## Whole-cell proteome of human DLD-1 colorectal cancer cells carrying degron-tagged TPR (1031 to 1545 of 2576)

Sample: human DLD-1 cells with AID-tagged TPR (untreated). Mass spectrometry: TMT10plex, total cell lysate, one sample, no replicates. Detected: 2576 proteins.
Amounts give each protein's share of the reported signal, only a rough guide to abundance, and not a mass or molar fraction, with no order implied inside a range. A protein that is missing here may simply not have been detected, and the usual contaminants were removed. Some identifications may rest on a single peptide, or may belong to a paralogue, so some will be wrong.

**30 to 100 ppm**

| gene | protein name |
| --- | --- |
| AAAS | Aladin |
| AAK1 | AP2-associated protein kinase 1 |
| AATF | Protein AATF |
| ABCC4 | ATP-binding cassette sub-family C member 4 |
| ABI1 | Abl interactor 1 |
| ACOT13 | Acyl-coenzyme A thioesterase 13 |
| ACSL4 | Long-chain-fatty-acid--CoA ligase 4 |
| ACTR10 | Actin-related protein 10 |
| ADNP | Activity-dependent neuroprotector homeobox protein |
| AFG2A | ATPase family gene 2 protein homolog A |
| AGFG1 | Arf-GAP domain and FG repeat-containing protein 1 |
| AGRN | Agrin |
| AKAP8L | A-kinase anchor protein 8-like |
| AKAP9 | A-kinase anchor protein 9 |
| ALDH16A1 | Aldehyde dehydrogenase family 16 member A1 |
| ANAPC1 | Anaphase-promoting complex subunit 1 |
| ANAPC7 | Anaphase-promoting complex subunit 7 |
| ANK3 | Ankyrin-3 |
| ANLN | Anillin |
| AP1M2 | AP-1 complex subunit mu-2 |
| AP3D1 | AP-3 complex subunit delta-1 |
| AP3M1 | AP-3 complex subunit mu-1 |
| APOBEC3B | DNA dC->dU-editing enzyme APOBEC-3B |
| APOBEC3C | DNA dC->dU-editing enzyme APOBEC-3C |
| APP | Amyloid-beta precursor protein |
| AQR | RNA helicase aquarius |
| ARF6 | ADP-ribosylation factor 6 |
| ARHGAP17 | Rho GTPase-activating protein 17 |
| ARHGAP32 | Rho GTPase-activating protein 32 |
| ARHGEF2 | Rho guanine nucleotide exchange factor 2 |
| ARHGEF7 | Rho guanine nucleotide exchange factor 7 |
| ASH2L | Set1/Ash2 histone methyltransferase complex subunit ASH2 |
| ATAD2 | ATPase family AAA domain-containing protein 2 |
| ATAD3B | ATPase family AAA domain-containing protein 3B |
| ATR | Serine/threonine-protein kinase ATR |
| ATRX | Transcriptional regulator ATRX |
| ATXN2 | Ataxin-2 |
| BACC1 | BPTF-associated chromatin complex component 1 |
| BAZ1B | Tyrosine-protein kinase BAZ1B |
| BCCIP | BRCA2 and CDKN1A-interacting protein |
| BMS1 | Ribosome biogenesis protein BMS1 homolog |
| BRD2 | Bromodomain-containing protein 2 |
| BRD4 | Bromodomain-containing protein 4 |
| BRIX1 | Ribosome biogenesis protein BRX1 homolog |
| BTAF1 | TATA-binding protein-associated factor 172 |
| BYSL | Bystin |
| C2CD5 | C2 domain-containing protein 5 |
| CAMK2D | Calcium/calmodulin-dependent protein kinase type II subunit delta |
| CARMIL1 | F-actin-uncapping protein LRRC16A |
| CC2D1A | Coiled-coil and C2 domain-containing protein 1A |
| CCDC50 | Coiled-coil domain-containing protein 50 |
| CCDC86 | Coiled-coil domain-containing protein 86 |
| CDC16 | Cell division cycle protein 16 homolog |
| CDC40 | Pre-mRNA-processing factor 17 |
| CDC42BPA | Serine/threonine-protein kinase MRCK alpha |
| CDC42BPB | Serine/threonine-protein kinase MRCK beta |
| CDC42BPG | Serine/threonine-protein kinase MRCK gamma |
| CDC73 | Parafibromin |
| CDCP1 | CUB domain-containing protein 1 |
| CDK9 | Cyclin-dependent kinase 9 |
| CEMIP2 | Cell surface hyaluronidase CEMIP2 |
| CENPF | Centromere protein F |
| CETN2 | Centrin-2 |
| CHAF1A | Chromatin assembly factor 1 subunit A |
| CHAF1B | Chromatin assembly factor 1 subunit B |
| CHAMP1 | Chromosome alignment-maintaining phosphoprotein 1 |
| CHD1 | Chromodomain-helicase-DNA-binding protein 1 |
| CIT | Citron Rho-interacting kinase |
| CIZ1 | Cip1-interacting zinc finger protein |
| CLPB | Mitochondrial disaggregase |
| CMTR1 | Cap-specific mRNA (nucleoside-2'-O-)-methyltransferase 1 |
| CNNM3 | Metal transporter CNNM3 |
| COIL | Coilin |
| CORO7 | Coronin-7 |
| CPSF1 | Cleavage and polyadenylation specificity factor subunit 1 |
| CPVL | Probable serine carboxypeptidase CPVL |
| CRAT | Carnitine O-acetyltransferase |
| CRYBG1 | Beta/gamma crystallin domain-containing protein 1 |
| CRYBG3 | Very large A-kinase anchor protein |
| CRYZL1 | Quinone oxidoreductase-like protein 1 |
| CSNK1A1 | Casein kinase I isoform alpha |
| CSTF1 | Cleavage stimulation factor subunit 1 |
| CTCF | Transcriptional repressor CTCF |
| CTR9 | RNA polymerase-associated protein CTR9 homolog |
| CUL4A | Cullin-4A |
| CUL4B | Cullin-4B |
| CWC15 | Spliceosome-associated protein CWC15 homolog |
| CWC22 | Pre-mRNA-splicing factor CWC22 homolog |
| CWC27 | Spliceosome-associated protein CWC27 homolog |
| CWF19L1 | CWF19-like protein 1 |
| CXADR | Coxsackievirus and adenovirus receptor |
| CYFIP1 | Cytoplasmic FMR1-interacting protein 1 |
| DAG1 | Dystroglycan 1 |
| DARS2 | Aspartate--tRNA ligase, mitochondrial |
| DCAF1 | DDB1- and CUL4-associated factor 1 |
| DCAF13 | DDB1- and CUL4-associated factor 13 |
| DCAF7 | DDB1- and CUL4-associated factor 7 |
| DCTN4 | Dynactin subunit 4 |
| DDX19A | ATP-dependent RNA helicase DDX19A |
| DDX24 | ATP-dependent RNA helicase DDX24 |
| DDX39A | ATP-dependent RNA helicase DDX39A |
| DDX41 | Probable ATP-dependent RNA helicase DDX41 |
| DDX47 | Probable ATP-dependent RNA helicase DDX47 |
| DDX50 | ATP-dependent RNA helicase DDX50 |
| DDX54 | ATP-dependent RNA helicase DDX54 |
| DENR | Density-regulated protein |
| DHX16 | Pre-mRNA-splicing factor ATP-dependent RNA helicase DHX16 |
| DHX29 | ATP-dependent RNA helicase DHX29 |
| DHX30 | ATP-dependent RNA helicase DHX30 |
| DHX36 | ATP-dependent DNA/RNA helicase DHX36 |
| DHX38 | Pre-mRNA-splicing factor ATP-dependent RNA helicase PRP16 |
| DIP2B | Disco-interacting protein 2 homolog B |
| DLG1 | Disks large homolog 1 |
| DNAJA3 | DnaJ homolog subfamily A member 3, mitochondrial |
| DNAJB12 | DnaJ homolog subfamily B member 12 |
| DNAJC13 | DnaJ homolog subfamily C member 13 |
| DNMT1 | DNA (cytosine-5)-methyltransferase 1 |
| DNTTIP2 | Deoxynucleotidyltransferase terminal-interacting protein 2 |
| DOCK7 | Dedicator of cytokinesis protein 7 |
| DPF2 | Zinc finger protein ubi-d4 |
| DPYSL3 | Dihydropyrimidinase-related protein 3 |
| DTX3L | E3 ubiquitin-protein ligase DTX3L |
| ECI2 | Enoyl-CoA delta isomerase 2 |
| EDC3 | Enhancer of mRNA-decapping protein 3 |
| EGFR | Epidermal growth factor receptor |
| EGLN1 | Egl nine homolog 1 |
| EHHADH | Peroxisomal bifunctional enzyme |
| EIF2D | Eukaryotic translation initiation factor 2D |
| EMC7 | Endoplasmic reticulum membrane protein complex subunit 7 |
| EMG1 | Ribosomal RNA small subunit methyltransferase NEP1 |
| ENAH | Protein enabled homolog |
| EPB41 | Protein 4.1 |
| EPB41L1 | Band 4.1-like protein 1 |
| EPS8 | Epidermal growth factor receptor kinase substrate 8 |
| ERBIN | Erbin |
| ERC1 | ELKS/Rab6-interacting/CAST family member 1 |
| ERLIN2 | Erlin-2 |
| ESF1 | ESF1 homolog |
| ESYT2 | Extended synaptotagmin-2 |
| EWSR1 | RNA-binding protein EWS |
| EXOSC1 | Exosome complex component CSL4 |
| EXOSC10 | Exosome complex component 10 |
| EXOSC2 | Exosome complex component RRP4 |
| EXOSC7 | Exosome complex component RRP42 |
| EXOSC8 | Exosome complex component RRP43 |
| EXOSC9 | Exosome complex component RRP45 |
| FAM83B | Protein FAM83B |
| FAM91A1 | Protein FAM91A1 |
| FAM98A | Protein FAM98A |
| FAM98B | Protein FAM98B |
| FIP1L1 | Pre-mRNA 3'-end-processing factor FIP1 |
| FKBP15 | FK506-binding protein 15 |
| FLOT1 | Flotillin-1 |
| FNBP1L | Formin-binding protein 1-like |
| FNDC3A | Fibronectin type-III domain-containing protein 3A |
| FOCAD | Focadhesin |
| FRG1 | Protein FRG1 |
| GAK | Cyclin-G-associated kinase |
| GATAD2A | Transcriptional repressor p66-alpha |
| GATAD2B | Transcriptional repressor p66-beta |
| GEMIN4 | Gem-associated protein 4 |
| GIGYF2 | GRB10-interacting GYF protein 2 |
| GIT1 | ARF GTPase-activating protein GIT1 |
| GMPR2 | GMP reductase 2 |
| GNAI2 | Guanine nucleotide-binding protein G(i) subunit alpha-2 |
| GNAS | Guanine nucleotide-binding protein G(s) subunit alpha isoforms XLas |
| GNL2 | Nucleolar GTP-binding protein 2 |
| GOLGA2 | Golgin subfamily A member 2 |
| GPKOW | G-patch domain and KOW motifs-containing protein |
| GPRC5A | Retinoic acid-induced protein 3 |
| GRHL2 | Grainyhead-like protein 2 homolog |
| GTF2B | Transcription initiation factor IIB |
| GTF2E1 | General transcription factor IIE subunit 1 |
| GTF2F1 | General transcription factor IIF subunit 1 |
| GTF3C1 | General transcription factor 3C polypeptide 1 |
| GTF3C2 | General transcription factor 3C polypeptide 2 |
| GTF3C3 | General transcription factor 3C polypeptide 3 |
| GTF3C4 | General transcription factor 3C polypeptide 4 |
| GTF3C5 | General transcription factor 3C polypeptide 5 |
| GTPBP4 | GTP-binding protein 4 |
| H1-0 | Histone H1.0 |
| H1-10 | Histone H1.10 |
| H1-3 | Histone H1.3 |
| HACD3 | Very-long-chain (3R)-3-hydroxyacyl-CoA dehydratase 3 |
| HBS1L | HBS1-like protein |
| HDAC2 | Histone deacetylase 2 |
| HDGFL2 | Hepatoma-derived growth factor-related protein 2 |
| HERC2 | E3 ubiquitin-protein ligase HERC2 |
| HIP1 | Huntingtin-interacting protein 1 |
| HIP1R | Huntingtin-interacting protein 1-related protein |
| HMGA1 | High mobility group protein HMG-I/HMG-Y |
| HMGN2 | Non-histone chromosomal protein HMG-17 |
| HP1BP3 | Heterochromatin protein 1-binding protein 3 |
| HPF1 | Histone PARylation factor 1 |
| ICAM1 | Intercellular adhesion molecule 1 |
| IMPDH1 | Inosine-5'-monophosphate dehydrogenase 1 |
| ISY1 | Pre-mRNA-splicing factor ISY1 homolog |
| ITGB5 | Integrin beta-5 |
| ITPR3 | Inositol 1,4,5-trisphosphate-gated calcium channel ITPR3 |
| ITPRID2 | Protein ITPRID2 |
| IWS1 | Protein IWS1 homolog |
| JUNB | Transcription factor JunB |
| KIAA1217 | Sickle tail protein homolog |
| KIF23 | Kinesin-like protein KIF23 |
| KIF2C | Kinesin-like protein KIF2C |
| KLC2 | Kinesin light chain 2 |
| KLC4 | Kinesin light chain 4 |
| KPNA1 | Importin subunit alpha-5 |
| KPNA3 | Importin subunit alpha-4 |
| LACTB | Serine beta-lactamase-like protein LACTB, mitochondrial |
| LAMB3 | Laminin subunit beta-3 |
| LARP1 | La-related protein 1 |
| LARP4 | La-related protein 4 |
| LAS1L | Ribosomal biogenesis protein LAS1L |
| LIMS1 | LIM and senescent cell antigen-like-containing domain protein 1 |
| LLGL2 | LLGL scribble cell polarity complex component 2 |
| LPP | Lipoma-preferred partner |
| LRRC1 | Leucine-rich repeat-containing protein 1 |
| LSG1 | Large subunit GTPase 1 homolog |
| LSM12 | Protein LSM12 |
| LSM14A | Protein LSM14 homolog A |
| LUC7L | Putative RNA-binding protein Luc7-like 1 |
| LYAR | Cell growth-regulating nucleolar protein |
| LYN | Tyrosine-protein kinase Lyn |
| MACF1 | Microtubule-actin cross-linking factor 1, isoforms 1/2/3/4/5 |
| MAD1L1 | Mitotic spindle assembly checkpoint protein MAD1 |
| MAGT1 | Dolichyl-diphosphooligosaccharide--protein glycosyltransferase subunit MAGT1 |
| MAK16 | Protein MAK16 homolog |
| MAP3K20 | Mitogen-activated protein kinase kinase kinase 20 |
| MFAP1 | Microfibrillar-associated protein 1 |
| MORF4L1 | Mortality factor 4-like protein 1 |
| MPG | DNA-3-methyladenine glycosylase |
| MPRIP | Myosin phosphatase Rho-interacting protein |
| MRE11 | Double-strand break repair protein MRE11 |
| MRPL19 | Large ribosomal subunit protein bL19m |
| MRPS23 | Small ribosomal subunit protein mS23 |
| MRPS31 | Small ribosomal subunit protein mS31 |
| MRPS9 | Small ribosomal subunit protein uS9m |
| MSH3 | DNA mismatch repair protein Msh3 |
| MTA2 | Metastasis-associated protein MTA2 |
| MTPAP | Poly(A) RNA polymerase, mitochondrial |
| MYO5A | Unconventional myosin-Va |
| MYO5B | Unconventional myosin-Vb |
| NBN | Nibrin |
| NCBP2 | Nuclear cap-binding protein subunit 2 |
| NCBP3 | Nuclear cap-binding protein subunit 3 |
| NCOA5 | Nuclear receptor coactivator 5 |
| NDC1 | Nucleoporin NDC1 |
| NFKB1 | Nuclear factor NF-kappa-B p105 subunit |
| NFXL1 | NF-X1-type zinc finger protein NFXL1 |
| NHP2 | H/ACA ribonucleoprotein complex subunit 2 |
| NIFK | MKI67 FHA domain-interacting nucleolar phosphoprotein |
| NIP7 | 60S ribosome subunit biogenesis protein NIP7 homolog |
| NLE1 | Notchless protein homolog 1 |
| NMD3 | 60S ribosomal export protein NMD3 |
| NOB1 | RNA-binding protein NOB1 |
| NOC3L | Nucleolar complex protein 3 homolog |
| NOC4L | Nucleolar complex protein 4 homolog |
| NOL10 | Nucleolar protein 10 |
| NOL8 | Nucleolar protein 8 |
| NOP14 | Nucleolar protein 14 |
| NOSIP | Nitric oxide synthase-interacting protein |
| NPLOC4 | Nuclear protein localization protein 4 homolog |
| NPM3 | Nucleoplasmin-3 |
| NR2F2 | COUP transcription factor 2 |
| NSA2 | Ribosome biogenesis protein NSA2 homolog |
| NSRP1 | Nuclear speckle splicing regulatory protein 1 |
| NT5E | 5'-nucleotidase |
| NUP107 | Nuclear pore complex protein Nup107 |
| NUP153 | Nuclear pore complex protein Nup153 |
| NUP35 | Nucleoporin NUP35 |
| NUP37 | Nucleoporin Nup37 |
| NUP54 | Nucleoporin p54 |
| NUP58 | Nucleoporin p58/p45 |
| NUP62 | Nuclear pore glycoprotein p62 |
| NUP85 | Nuclear pore complex protein Nup85 |
| NVL | Nuclear valosin-containing protein-like |
| ORC2 | Origin recognition complex subunit 2 |
| ORC3 | Origin recognition complex subunit 3 |
| PACSIN3 | Protein kinase C and casein kinase substrate in neurons protein 3 |
| PAF1 | RNA polymerase II-associated factor 1 homolog |
| PAPOLA | Poly(A) polymerase alpha |
| PAWR | PRKC apoptosis WT1 regulator protein |
| PCF11 | Pre-mRNA cleavage complex 2 protein Pcf11 |
| PCID2 | PCI domain-containing protein 2 |
| PDLIM7 | PDZ and LIM domain protein 7 |
| PDS5B | Sister chromatid cohesion protein PDS5 homolog B |
| PELO | Protein pelota homolog |
| PELP1 | Proline-, glutamic acid- and leucine-rich protein 1 |
| PHF6 | PHD finger protein 6 |
| PHLDA1 | Pleckstrin homology-like domain family A member 1 |
| PICALM | Phosphatidylinositol-binding clathrin assembly protein |
| PIH1D1 | PIH1 domain-containing protein 1 |
| PIK3C2A | Phosphatidylinositol 4-phosphate 3-kinase C2 domain-containing subunit alpha |
| PIN4 | Peptidyl-prolyl cis-trans isomerase NIMA-interacting 4 |
| PIP4K2C | Phosphatidylinositol 5-phosphate 4-kinase type-2 gamma |
| PLCB3 | 1-phosphatidylinositol 4,5-bisphosphate phosphodiesterase beta-3 |
| PLOD1 | Procollagen-lysine,2-oxoglutarate 5-dioxygenase 1 |
| PLOD2 | Procollagen-lysine,2-oxoglutarate 5-dioxygenase 2 |
| PLRG1 | Pleiotropic regulator 1 |
| PNKP | Bifunctional polynucleotide phosphatase/kinase |
| PNO1 | RNA-binding protein PNO1 |
| PODXL | Podocalyxin |
| POLA1 | DNA polymerase alpha catalytic subunit |
| POLD2 | DNA polymerase delta subunit 2 |
| POLD3 | DNA polymerase delta subunit 3 |
| POLDIP3 | Polymerase delta-interacting protein 3 |
| POLE3 | DNA polymerase epsilon subunit 3 |
| POLR1B | DNA-directed RNA polymerase I subunit RPA2 |
| POLR2C | DNA-directed RNA polymerase II subunit RPB3 |
| POLR2E | DNA-directed RNA polymerases I, II, and III subunit RPABC1 |
| POLR2G | DNA-directed RNA polymerase II subunit RPB7 |
| POLR2H | DNA-directed RNA polymerases I, II, and III subunit RPABC3 |
| POP1 | Ribonucleases P/MRP protein subunit POP1 |
| PPAN | Suppressor of SWI4 1 homolog |
| PPFIA1 | Liprin-alpha-1 |
| PPFIBP2 | Liprin-beta-2 |
| PPHLN1 | Periphilin-1 |
| PPIE | Peptidyl-prolyl cis-trans isomerase E |
| PPIG | Peptidyl-prolyl cis-trans isomerase G |
| PPIL3 | Peptidyl-prolyl cis-trans isomerase-like 3 |
| PPP1CC | Serine/threonine-protein phosphatase PP1-gamma catalytic subunit |
| PPP1R10 | Serine/threonine-protein phosphatase 1 regulatory subunit 10 |
| PPP1R13L | RelA-associated inhibitor |
| PPP1R21 | Protein phosphatase 1 regulatory subunit 21 |
| PPP1R8 | Nuclear inhibitor of protein phosphatase 1 |
| PPP2CA | Serine/threonine-protein phosphatase 2A catalytic subunit alpha isoform |
| PPP4R2 | Serine/threonine-protein phosphatase 4 regulatory subunit 2 |
| PQBP1 | Polyglutamine-binding protein 1 |
| PRAG1 | Inactive tyrosine-protein kinase PRAG1 |
| PRIM2 | DNA primase large subunit |
| PRKACA | cAMP-dependent protein kinase catalytic subunit alpha |
| PRP4K | Serine/threonine-protein kinase PRP4 homolog |
| PRPF31 | U4/U6 small nuclear ribonucleoprotein Prp31 |
| PRPF38A | Pre-mRNA-splicing factor 38A |
| PRRC2C | Protein PRRC2C |
| PTBP3 | Polypyrimidine tract-binding protein 3 |
| PUM3 | Pumilio homolog 3 |
| PWP1 | Periodic tryptophan protein 1 homolog |
| PYCR2 | Pyrroline-5-carboxylate reductase 2 |
| PYCR3 | Pyrroline-5-carboxylate reductase 3 |
| PYM1 | Partner of Y14 and mago |
| RAB10 | Ras-related protein Rab-10 |
| RAB11FIP1 | Rab11 family-interacting protein 1 |
| RAB35 | Ras-related protein Rab-35 |
| RABL3 | Rab-like protein 3 |
| RACGAP1 | Rac GTPase-activating protein 1 |
| RAD21 | Double-strand-break repair protein rad21 homolog |
| RAP1B | Ras-related protein Rap-1b |
| RBBP5 | Retinoblastoma-binding protein 5 |
| RBBP6 | E3 ubiquitin-protein ligase RBBP6 |
| RBM12B | RNA-binding protein 12B |
| RBM15 | RNA-binding protein 15 |
| RBM19 | Probable RNA-binding protein 19 |
| RBM22 | Pre-mRNA-splicing factor RBM22 |
| RBM26 | RNA-binding protein 26 |
| RBM27 | RNA-binding protein 27 |
| RBM4 | RNA-binding protein 4 |
| RBM47 | RNA-binding protein 47 |
| RCC1 | Regulator of chromosome condensation |
| RCL1 | RNA 3'-terminal phosphate cyclase-like protein |
| REPS1 | RalBP1-associated Eps domain-containing protein 1 |
| RHOF | Rho-related GTP-binding protein RhoF |
| RIF1 | Telomere-associated protein RIF1 |
| RING1 | E3 ubiquitin-protein ligase RING1 |
| RIOX2 | Ribosomal oxygenase 2 |
| RNASEH2A | Ribonuclease H2 subunit A |
| RNF213 | E3 ubiquitin-protein ligase RNF213 |
| RNGTT | mRNA-capping enzyme |
| RPA3 | Replication protein A 14 kDa subunit |
| RPF2 | Ribosome production factor 2 homolog |
| RPL36A | Large ribosomal subunit protein eL42 |
| RPP30 | Ribonuclease P protein subunit p30 |
| RPRD2 | Regulation of nuclear pre-mRNA domain-containing protein 2 |
| RPS27 | Small ribosomal subunit protein eS27 |
| RRP1 | Ribosomal RNA processing protein 1 homolog A |
| RRP15 | RRP15-like protein |
| RRS1 | Ribosome biogenesis regulatory protein homolog |
| RSF1 | Remodeling and spacing factor 1 |
| RSL24D1 | Probable ribosome biogenesis protein RLP24 |
| RSRC2 | Arginine/serine-rich coiled-coil protein 2 |
| RSU1 | Ras suppressor protein 1 |
| RTF2 | Replication termination factor 2 |
| SAMM50 | Sorting and assembly machinery component 50 homolog |
| SARG | Specifically androgen-regulated gene protein |
| SART1 | U4/U6.U5 tri-snRNP-associated protein 1 |
| SATB2 | DNA-binding protein SATB2 |
| SCAF4 | SR-related and CTD-associated factor 4 |
| SCCPDH | Saccharopine dehydrogenase-like oxidoreductase |
| SCEL | Sciellin |
| SDAD1 | Protein SDA1 homolog |
| SEC13 | Protein SEC13 homolog |
| SEC23A | Protein transport protein Sec23A |
| SEC24A | Protein transport protein Sec24A |
| SEH1L | Nucleoporin SEH1 |
| SEPHS1 | Selenide, water dikinase 1 |
| SEPTIN10 | Septin-10 |
| SEPTIN8 | Septin-8 |
| SETD3 | Actin-histidine N-methyltransferase |
| SF3A2 | Splicing factor 3A subunit 2 |
| SH3BGRL2 | SH3 domain-binding glutamic acid-rich-like protein 2 |
| SH3BP4 | SH3 domain-binding protein 4 |
| SH3KBP1 | SH3 domain-containing kinase-binding protein 1 |
| SHROOM3 | Protein Shroom3 |
| SIN3A | Paired amphipathic helix protein Sin3a |
| SIPA1L1 | Signal-induced proliferation-associated 1-like protein 1 |
| SKIC8 | Superkiller complex protein 8 |
| SLC4A1AP | Kanadaptin |
| SLTM | SAFB-like transcription modulator |
| SMARCA4 | SWI/SNF-related matrix-associated actin-dependent regulator of chromatin subfamily A member 4 |
| SMARCB1 | SWI/SNF-related matrix-associated actin-dependent regulator of chromatin subfamily B member 1 |
| SMARCE1 | SWI/SNF-related matrix-associated actin-dependent regulator of chromatin subfamily E member 1 |
| SMN1 | Survival motor neuron protein |
| SMNDC1 | Survival of motor neuron-related-splicing factor 30 |
| SMPDL3B | Acid sphingomyelinase-like phosphodiesterase 3b |
| SNRPA | U1 small nuclear ribonucleoprotein A |
| SNRPB2 | U2 small nuclear ribonucleoprotein B'' |
| SNRPC | U1 small nuclear ribonucleoprotein C |
| SNRPD1 | Small nuclear ribonucleoprotein Sm D1 |
| SNTB1 | Beta-1-syntrophin |
| SNTB2 | Beta-2-syntrophin |
| SNX9 | Sorting nexin-9 |
| SP1 | Transcription factor Sp1 |
| SRBD1 | S1 RNA-binding domain-containing protein 1 |
| SRPK1 | SRSF protein kinase 1 |
| STAG2 | Cohesin subunit SA-2 |
| STAU1 | Double-stranded RNA-binding protein Staufen homolog 1 |
| STRN3 | Striatin-3 |
| STT3B | Dolichyl-diphosphooligosaccharide--protein glycosyltransferase subunit STT3B |
| SUMO2 | Small ubiquitin-related modifier 2 |
| SUN2 | SUN domain-containing protein 2 |
| SUPT4H1 | Transcription elongation factor SPT4 |
| SURF6 | Surfeit locus protein 6 |
| SVIL | Supervillin |
| TACC2 | Transforming acidic coiled-coil-containing protein 2 |
| TAPBP | Tapasin |
| TARS2 | Threonine--tRNA ligase, mitochondrial |
| TASOR | Protein TASOR |
| TBL1XR1 | F-box-like/WD repeat-containing protein TBL1XR1 |
| TBL2 | Transducin beta-like protein 2 |
| THOC3 | THO complex subunit 3 |
| THOC5 | THO complex subunit 5 |
| THOC6 | THO complex subunit 6 |
| THOC7 | THO complex subunit 7 |
| THYN1 | Thymocyte nuclear protein 1 |
| TIAL1 | Nucleolysin TIAR |
| TMA16 | Translation machinery-associated protein 16 |
| TNRC6B | Trinucleotide repeat-containing gene 6B protein |
| TNS4 | Tensin-4 |
| TOE1 | Target of EGR1 protein 1 |
| TOM1L2 | TOM1-like protein 2 |
| TOX4 | TOX high mobility group box family member 4 |
| TPX2 | Targeting protein for Xklp2 |
| TRAM1 | Translocating chain-associated membrane protein 1 |
| TRIM26 | Tripartite motif-containing protein 26 |
| TRIM56 | E3 ubiquitin-protein ligase TRIM56 |
| TRIP12 | E3 ubiquitin-protein ligase TRIP12 |
| TRMT1L | tRNA (guanine(27)-N(2))-dimethyltransferase |
| TRMT6 | tRNA (adenine(58)-N(1))-methyltransferase non-catalytic subunit TRM6 |
| TRMT61A | tRNA (adenine(58)-N(1))-methyltransferase catalytic subunit TRMT61A |
| TRRAP | Transformation/transcription domain-associated protein |
| TSG101 | Tumor susceptibility gene 101 protein |
| TSR1 | Pre-rRNA-processing protein TSR1 homolog |
| TUBB2A | Tubulin beta-2A chain |
| TUBB3 | Tubulin beta-3 chain |
| TUBGCP3 | Gamma-tubulin complex component 3 |
| TXLNG | Gamma-taxilin |
| UBL5 | Ubiquitin-like protein 5 |
| UHRF1 | E3 ubiquitin-protein ligase UHRF1 |
| UPF2 | Regulator of nonsense transcripts 2 |
| URB1 | Nucleolar pre-ribosomal-associated protein 1 |
| URI1 | Unconventional prefoldin RPB5 interactor 1 |
| USP22 | Ubiquitin carboxyl-terminal hydrolase 22 |
| USP39 | Ubiquitin carboxyl-terminal hydrolase 39 |
| USP8 | Ubiquitin carboxyl-terminal hydrolase 8 |
| UTP15 | U3 small nucleolar RNA-associated protein 15 homolog |
| UTP18 | U3 small nucleolar RNA-associated protein 18 homolog |
| UTP3 | Something about silencing protein 10 |
| UTP6 | U3 small nucleolar RNA-associated protein 6 homolog |
| VILL | Villin-like protein |
| WAPL | Wings apart-like protein homolog |
| WASF2 | Actin-binding protein WASF2 |
| WASHC4 | WASH complex subunit 4 |
| WBP11 | WW domain-binding protein 11 |
| WDR18 | WD repeat-containing protein 18 |
| WDR33 | pre-mRNA 3' end processing protein WDR33 |
| WDR48 | WD repeat-containing protein 48 |
| WDR55 | WD repeat-containing protein 55 |
| WDR70 | WD repeat-containing protein 70 |
| WDR74 | WD repeat-containing protein 74 |
| WDR75 | WD repeat-containing protein 75 |
| WFS1 | Wolframin |
| XAB2 | Pre-mRNA-splicing factor SYF1 |
| XPNPEP3 | Xaa-Pro aminopeptidase 3 |
| XRCC1 | DNA repair protein XRCC1 |
| YARS2 | Tyrosine--tRNA ligase, mitochondrial |
| YES1 | Tyrosine-protein kinase Yes |
| YJU2 | Splicing factor YJU2 |
| YLPM1 | YLP motif-containing protein 1 |
| YTHDC1 | YTH domain-containing protein 1 |
| YTHDC2 | 3'-5' RNA helicase YTHDC2 |
| YTHDF3 | YTH domain-containing family protein 3 |
| YY1 | Transcriptional repressor protein YY1 |
| ZC3H11A | Zinc finger CCCH domain-containing protein 11A |
| ZC3H15 | Zinc finger CCCH domain-containing protein 15 |
| ZC3H18 | Zinc finger CCCH domain-containing protein 18 |
| ZC3H4 | Zinc finger CCCH domain-containing protein 4 |
| ZCCHC8 | Zinc finger CCHC domain-containing protein 8 |
| ZMYM1 | Zinc finger MYM-type protein 1 |
| ZMYM2 | Zinc finger MYM-type protein 2 |
| ZMYM3 | Zinc finger MYM-type protein 3 |
| ZMYND8 | MYND-type zinc finger-containing chromatin reader ZMYND8 |
| ZNF185 | Zinc finger protein 185 |
| ZNF207 | BUB3-interacting and GLEBS motif-containing protein ZNF207 |
| ZNF622 | Cytoplasmic 60S subunit biogenesis factor ZNF622 |